Ig lambda-1 chain V region (P01723) in Mus musculus

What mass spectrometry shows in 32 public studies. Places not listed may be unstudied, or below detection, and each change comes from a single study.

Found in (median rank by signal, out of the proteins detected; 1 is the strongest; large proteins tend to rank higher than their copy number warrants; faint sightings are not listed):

* ascites — #80 of 1500 (2 studies, 69 to 91)
* blood serum — #100 of 600 (2 studies, 97 to 110)
* blood plasma — #110 of 490 (7 studies, 19 to 260)
* urine — #110 of 290 (2 studies, 87 to 130)
* feces (microbial community with Mus musculus) — #200 of 310 (1 study)
* subcutaneous white adipose tissue — #1400 of 6900 (2 studies, 910 to 1900)
* colon — #1500 of 3900 (3 studies, 1300 to 2400)
* cecum — #2000 of 4200 (1 study)
* tendon — #1900 of 3600 (1 study)
* brown adipose tissue — #2700 of 6000 (3 studies, 1400 to 3300)
* heart left ventricle — #2500 of 5100 (1 study)
* lung — #3200 of 7400 (2 studies, 2400 to 4000)
* left ventricle — #2600 of 5000 (2 studies, 2000 to 3300)
* small intestine — #4100 of 6900 (1 study)

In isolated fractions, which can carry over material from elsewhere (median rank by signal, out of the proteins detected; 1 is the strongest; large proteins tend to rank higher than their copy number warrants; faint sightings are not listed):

* blood serum, extracellular vesicles (Mus musculus with Leishmania infantum) — #18 of 280 (1 study)
* blood plasma, extracellular vesicles — #110 of 670 (1 study)

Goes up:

* malaria-associated ARDS at 7 days post-infection vs uninfected control — serum of adult male DBA/2 mice — 1.7-fold (n=4)
* malaria-associated ARDS at 9 days post-infection vs uninfected control — serum of adult male DBA/2 mice — 3.7-fold (n=4)
* malaria-associated ARDS at 9 days post-infection vs uninfected control — TCA/acetone-precipitated serum of adult male DBA/2 mice — 2.2-fold (n=4)
* diet-induced obesity (high-fat diet) vs normal chow control — brown adipose tissue of adult male C57BL/6J mice — 1.7-fold (n=6)
* imiquimod with vehicle gel vs vehicle gel only — back skin of adult mice — 2.6-fold (n=6)

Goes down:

* activated vs naive — primary B cells from mouse lymph nodes — 1.6-fold (n=3)
* anti-IgM + anti-CD40 (40 h) vs naive — B cells purified from lymph nodes of adult C57BL/6 mice — 1.7-fold (n=3)
* anti-IgM + anti-CD40 + IL-4 (40 h) vs naive — B cells purified from lymph nodes of adult C57BL/6 mice — 1.7-fold (n=3)

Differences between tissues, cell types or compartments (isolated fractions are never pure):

* tendon vs central muscle — soleus muscle of mice, dissected into parts — quantified only in tendon (n=4)